## Pfas (Phosphoribosylformylglycinamidine synthase), Mus musculus (entries 1 to 197 of 395)

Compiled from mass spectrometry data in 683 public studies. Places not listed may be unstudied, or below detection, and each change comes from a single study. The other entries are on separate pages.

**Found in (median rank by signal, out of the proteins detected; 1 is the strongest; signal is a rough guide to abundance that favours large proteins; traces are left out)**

induced regulatory T cells	no. 130 of 3800 (1 study)
activated CD4+ T cells	no. 170 of 4600 (2 studies, 160 to 180)
dendritic cells	no. 74 of 560 (1 study)
naive CD4+ T cells	no. 190 of 3500 (4 studies, 160 to 390)
N9 microglia	no. 260 of 6300 (1 study)
retinal progenitor cells	no. 230 of 4700 (1 study)
blood progenitor cells	no. 320 of 8300 (1 study)
Ba/F3 cells	no. 250 of 4900 (3 studies, 170 to 260)
B cells	no. 280 of 6000 (3 studies, 210 to 500)
NSC-34 cells	no. 290 of 6300 (1 study)
spleen T cells	no. 220 of 3300 (1 study)
MH22a cells	no. 310 of 6300 (1 study)
lymph node T cells	no. 330 of 7000 (1 study)
gastruloids	no. 280 of 5000 (1 study)
spermatogonia	no. 310 of 5900 (2 studies, 190 to 430)
activated B cells	no. 400 of 7800 (2 studies, 390 to 400)
CGR8 cells	no. 370 of 6000 (1 study)
NCU10K cells	no. 290 of 3600 (1 study)
mini-oocytes	no. 390 of 6000 (1 study)
posterior presomitic mesoderm	no. 430 of 7400 (1 study)
Th2 cells	no. 430 of 7200 (2 studies, 390 to 470)
anterior presomitic mesoderm	no. 440 of 7500 (1 study)
somites	no. 450 of 7500 (1 study)
muscle satellite cells	no. 280 of 2700 (1 study)
spleen B cells	no. 410 of 5900 (2 studies, 340 to 490)
E0771 cells	no. 420 of 6000 (1 study)
pluripotent stem cells	no. 460 of 7000 (1 study)
lineage-negative bone marrow cells	no. 350 of 4000 (1 study)
bone marrow inflammatory monocytes	no. 450 of 6700 (1 study)
preCFU-E bone marrow progenitors	no. 370 of 4400 (1 study)
ovary	no. 490 of 6900 (2 studies, 460 to 530)
B16-F10 cells	no. 520 of 7400 (1 study)
bone marrow pro/pre-B cells	no. 390 of 4200 (1 study)
head	no. 480 of 5800 (1 study)
LLC cells	no. 470 of 5500 (1 study)
naive CD8+ T cells	no. 450 of 4700 (2 studies, 360 to 540)
cytotoxic T cells	no. 540 of 6600 (5 studies, 380 to 600)
leukemia stem cells	no. 530 of 6100 (2 studies, 440 to 610)
preMegE bone marrow progenitors	no. 440 of 4200 (1 study)
neocortex	no. 500 of 5100 (1 study)
AML cells	no. 530 of 5600 (1 study)
LM3 cells	no. 560 of 5800 (1 study)
Th17 cells	no. 510 of 4600 (2 studies, 390 to 640)
NIH-3T3 cells	no. 500 of 4300 (9 studies, middle half 430 to 570)
marginal zone B cells	no. 540 of 4900 (1 study)
splenic marginal zone B cells	no. 550 of 4900 (1 study)
ML-1 cells	no. 650 of 7000 (1 study)
neural progenitor cells	no. 530 of 4600 (2 studies, 500 to 570)
embryonic stem cells	no. 550 of 5000 (25 studies, middle half 360 to 630)
CD4+ T cells	no. 610 of 6100 (9 studies, middle half 400 to 780)
embryo head	no. 680 of 7400 (1 study)
CD8+ T cells	no. 650 of 6500 (15 studies, middle half 330 to 970)
IMG microglial cells	no. 710 of 7700 (2 studies, 600 to 820)
cardiac endothelial cells	no. 370 of 2100 (1 study)
mIMCD-3 cells	no. 580 of 5100 (2 studies, 330 to 820)
kidney glomerulus	no. 770 of 8800 (1 study)
neuroblastoma tumor	no. 760 of 8200 (2 studies, 580 to 930)
activated splenocytes	no. 600 of 5000 (1 study)
iKras PDAC cells	no. 610 of 5100 (1 study)
cortical neurons (Mus musculus with West Nile virus)	no. 600 of 4800 (1 study)
thymus	no. 770 of 7800 (3 studies, 260 to 1200)
T-cell blasts	no. 560 of 4100 (1 study)
T cells	no. 620 of 5100 (4 studies, 300 to 720)
splenic CD4+ T cells	no. 360 of 1700 (1 study)
neural retina	no. 700 of 6200 (2 studies, 640 to 760)
cortical astrocytes	no. 720 of 6500 (1 study)
lung fibroblasts	no. 770 of 7100 (1 study)
spermatocytes	no. 770 of 7000 (1 study)
retina	no. 510 of 3100 (15 studies, middle half 290 to 820)
preosteoclasts	no. 710 of 5600 (1 study)
RAW264.7 cells	no. 690 of 5100 (4 studies, 550 to 740)
pancreas	no. 680 of 4800 (4 studies, 110 to 1200)
spinal cord neural stem cells	no. 720 of 5400 (1 study)
spleen	no. 790 of 6300 (12 studies, middle half 510 to 980)
pre-B cells	no. 550 of 3000 (2 studies, 450 to 650)
fibroblasts	no. 810 of 6400 (2 studies, 520 to 1100)
lung adenocarcinoma cells	no. 760 of 5500 (1 study)
lung tumor	no. 730 of 5000 (2 studies, 510 to 940)
embryonic cerebral cortex	no. 810 of 6200 (2 studies, 520 to 1100)
CLU177 cells	no. 670 of 4100 (1 study)
BMA3.1A7 cells	no. 780 of 5500 (1 study)
neural stem cells	no. 630 of 3600 (4 studies, 360 to 790)
B16 cells	no. 800 of 5600 (1 study)
cancer-associated fibroblasts	no. 810 of 5500 (1 study)
bone marrow	no. 730 of 4400 (4 studies, 420 to 1300)
rod photoreceptors	no. 360 of 1100 (1 study)
MutuDC cells	no. 890 of 6400 (1 study)
LSK hematopoietic stem and progenitor cells	no. 440 of 1500 (1 study)
MPC3 cells	no. 560 of 2500 (1 study)
inhibitory forebrain neurons	no. 700 of 3800 (1 study)
BV-2 cells	no. 880 of 6000 (5 studies, 480 to 1500)
Paneth cells (Mus musculus with Salmonella enterica)	no. 780 of 4600 (1 study)
hepatoma cells	no. 1100 of 8600 (1 study)
embryonic fibroblasts	no. 870 of 5500 (23 studies, middle half 710 to 1100)
immortalized macrophages	no. 690 of 3400 (2 studies, 590 to 790)
lung tumor-derived cells	no. 500 of 1800 (1 study)
midbrain	no. 850 of 5100 (1 study)
bone marrow monocytes	no. 770 of 4100 (1 study)
reprogrammed hepatocytes	no. 740 of 3800 (1 study)
hematopoietic stem cells	no. 470 of 1500 (3 studies, 450 to 760)
Paneth cells	no. 820 of 4600 (1 study)
blastocyst	no. 800 of 4300 (4 studies, 580 to 1000)
submandibular gland	no. 750 of 3900 (1 study)
spinal cord stem cell cultures	no. 860 of 4900 (1 study)
MEF cells	no. 880 of 5100 (1 study)
ileum	no. 970 of 6100 (1 study)
pericytes	no. 890 of 5000 (1 study)
small cell lung cancer cells	no. 950 of 5700 (1 study)
femur	no. 1000 of 6200 (1 study)
bEnd.3 cells	no. 930 of 5300 (2 studies, 790 to 1100)
immortalized bone marrow-derived macrophages	no. 840 of 4400 (5 studies, 280 to 1200)
intestinal organoids	no. 870 of 4600 (3 studies, 400 to 910)
colon (Mus musculus with Citrobacter rodentium)	no. 880 of 4700 (1 study)
C2C12 cells	no. 1000 of 6100 (2 studies, 660 to 1300)
Hoxb8-FL cells	no. 660 of 2600 (1 study)
distal colon	no. 1000 of 6000 (1 study)
testis	no. 930 of 5200 (9 studies, middle half 890 to 1100)
liver endothelial cells	no. 830 of 4100 (1 study)
skin fibroblasts	no. 960 of 5400 (1 study)
nucleus pulposus	no. 860 of 4300 (1 study)
Pfa1 cells	no. 850 of 4100 (1 study)
pelvis	no. 1000 of 6100 (1 study)
muscle stem cells	no. 1000 of 5900 (2 studies, 720 to 1300)
podocytes	no. 990 of 5500 (2 studies, 860 to 1100)
C2C12 myoblasts	no. 560 of 1700 (1 study)
proximal colon	no. 1000 of 5900 (1 study)
natural killer cells	no. 920 of 4600 (2 studies, 800 to 1000)
Neuro-2a cells	no. 1000 of 5200 (4 studies, 680 to 2200)
olfactory bulb	no. 840 of 3600 (3 studies, 660 to 1800)
large intestine	no. 1200 of 7300 (1 study)
cardiac outflow tract	no. 1100 of 6200 (1 study)
CT26 cells	no. 660 of 2100 (1 study)
lung neutrophils	no. 910 of 4000 (2 studies, 570 to 1200)
glomeruli	no. 1400 of 9700 (1 study)
bone marrow neutrophils	no. 880 of 3700 (4 studies, 470 to 1200)
pancreatic epithelial cells	no. 1100 of 5400 (1 study)
kidney medullary cells	no. 940 of 4200 (1 study)
reticulocytes	no. 650 of 2000 (1 study)
forearm bone	no. 1200 of 6400 (1 study)
hepatocytes	no. 1300 of 7600 (3 studies, 1100 to 4600)
stomach	no. 1300 of 7700 (3 studies, 1000 to 2100)
KPK cells	no. 900 of 3700 (1 study)
alveolar type 2 cells	no. 920 of 3700 (1 study)
Hoxb8 progenitor cells	no. 1000 of 4800 (1 study)
mesangial cells	no. 890 of 3500 (1 study)
round spermatids	no. 1200 of 6100 (2 studies, 750 to 1600)
AML12 cells	no. 970 of 4100 (3 studies, 510 to 1000)
lens fiber cells	no. 730 of 2300 (1 study)
pancreatic islets	no. 1200 of 5900 (5 studies, 530 to 2200)
cochlea	no. 570 of 1300 (1 study)
Y1 cells	no. 930 of 3400 (1 study)
J774A.1 cells	no. 1200 of 5900 (1 study)
dorsal root ganglion macrophages	no. 690 of 1900 (1 study)
cortical neurons	no. 1200 of 5800 (6 studies, 710 to 4000)
TtT/GF cells	no. 720 of 2000 (1 study)
thalamus	no. 1500 of 8800 (1 study)
hypothalamus	no. 1300 of 6000 (7 studies, 900 to 1800)
late 2-cell embryo	no. 1200 of 5200 (2 studies, 1100 to 1300)
activated T cells	no. 780 of 2300 (1 study)
dentate gyrus granule cell layer	no. 1000 of 3700 (1 study)
fetal liver HSPCs	no. 1000 of 3800 (1 study)
microglia	no. 1300 of 6000 (9 studies, middle half 1200 to 1600)
forebrain	no. 1400 of 7600 (1 study)
embryo	no. 1200 of 5400 (2 studies, 410 to 2000)
primary myoblasts	no. 1200 of 5000 (2 studies, 830 to 1600)
gonadal white adipocytes	no. 1500 of 7600 (1 study)
cortical cultures (Mus musculus with Human alphaherpesvirus 1)	no. 1100 of 4100 (1 study)
sublingual gland	no. 1100 of 3900 (1 study)
lacrimal gland	no. 650 of 1500 (1 study)
small intestine	no. 1300 of 6000 (2 studies, 1300 to 1400)
pancreatic cancer cells	no. 1500 of 7100 (1 study)
tenocytes	no. 1400 of 6200 (1 study)
cortical cultures	no. 1100 of 4200 (1 study)
medial prefrontal cortex	no. 870 of 2400 (1 study)
peritoneal exudate cells	no. 1200 of 4700 (1 study)
osteoclasts	no. 1100 of 3400 (1 study)
γδT17 cells	no. 1400 of 6100 (1 study)
glomerular endothelial cells	no. 1200 of 4000 (1 study)
EpH4 cells	no. 770 of 1800 (1 study)
hepatocellular carcinoma tumor	no. 600 of 1100 (1 study)
tail tendon	no. 880 of 2300 (1 study)
dentate gyrus	no. 1100 of 3800 (2 studies, 970 to 1300)
RIL-175 cells	no. 800 of 1900 (1 study)
colon epithelial cells	no. 1500 of 6800 (3 studies, 720 to 2400)
forebrain excitatory neurons	no. 1300 of 4700 (1 study)
late 1-cell embryo	no. 1400 of 5200 (2 studies, 1300 to 1400)
tendon	no. 1100 of 3600 (1 study)
calvaria	no. 1300 of 4600 (1 study)
spinal cord macrophages	no. 1700 of 8400 (1 study)
hematopoietic progenitor cells	no. 1500 of 6600 (1 study)
Hepa 1-6 cells	no. 1500 of 6100 (2 studies, 620 to 2300)
blood myeloid cells	no. 1500 of 6000 (1 study)
jejunum	no. 1500 of 5400 (3 studies, 1300 to 1800)
bone marrow stromal cells	no. 560 of 800 (1 study)
corpus callosum	no. 1400 of 5100 (2 studies, 1200 to 1600)
nucleus accumbens	no. 1500 of 5400 (1 study)
alveolar macrophages	no. 1300 of 4000 (1 study)